Rattus norvegicus Asf1a (Anti-silencing function 1A histone chaperone)

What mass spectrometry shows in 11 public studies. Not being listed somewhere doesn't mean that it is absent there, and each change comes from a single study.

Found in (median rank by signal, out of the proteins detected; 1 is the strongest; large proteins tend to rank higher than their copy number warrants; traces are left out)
- PC12 cells  #1400 of 3900 (1 study)
- testis  #1900 of 5600 (1 study)
- cultured neuronal cells  #2400 of 6300 (1 study)
- thymus  #1900 of 3800 (1 study)
- heart primordium  #3000 of 7200 (1 study)
- primitive heart tube  #3500 of 7100 (1 study)
- lung  #3900 of 7600 (2 studies, 2800 to 5100)
- NR8383 cells  #3600 of 6000 (1 study)
- bone marrow mesenchymal stromal cells  #4300 of 7300 (1 study)
- INS-1E cells  #5800 of 10000 (1 study)

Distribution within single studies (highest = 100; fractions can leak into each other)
- testis 100, lung 53, skeletal muscle 32, kidney 31

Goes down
- 3 days of differentiation vs undifferentiated myoblasts [membrane-enriched fraction of rat L6 myoblast cell line differentiated into myotubes]: 1.6× (n=3)
- 7-day myotubes vs undifferentiated myoblasts [membrane-enriched fraction of rat L6 myoblast cell line differentiated into myotubes]: 2× (n=3)
- 3D spheroid culture vs 2D monolayer culture [primary cells from DMBA-induced mammary tumours of female Wistar rats, expanded in culture]: 2× (n=5)

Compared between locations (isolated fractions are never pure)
- cytoplasm vs total lysate [Rattus norvegicus INS-1E cells]: 1.6× higher (n=3)
- testis vs kidney [Rattus norvegicus]: 3.3× higher (n=4)